Sus scrofa ADP/ATP translocase 1 (XP_003133393.1)

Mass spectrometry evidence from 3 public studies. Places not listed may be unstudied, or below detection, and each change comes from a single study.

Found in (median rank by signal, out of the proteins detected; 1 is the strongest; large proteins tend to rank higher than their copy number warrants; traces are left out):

  heart | no. 20 of 1300 (2 studies, 18 to 21)
  skeletal muscle (thigh) | no. 40 of 1700 (1 study)
  skeletal muscle (upper arm) | no. 42 of 1600 (1 study)
  skeletal muscle | no. 74 of 1800 (2 studies, 42 to 100)
  triceps brachii muscle | no. 76 of 950 (1 study)
  biceps femoris muscle | no. 81 of 910 (1 study)
  muscle satellite cells | no. 570 of 2700 (1 study)

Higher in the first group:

  differentiated vs proliferating, DMD, in satellite cells isolated from skeletal muscle of 3-day-old pigs and expanded in culture: 1.6× (n=4)

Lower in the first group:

  DMD exon 52 deletion vs wild type, younger than 1 week, in skeletal muscle of domestic pigs: 2.9× (n=4)
  DMD exon 52 deletion vs wild type, older than 6 months, in skeletal muscle of domestic pigs: 2.1× (n=2)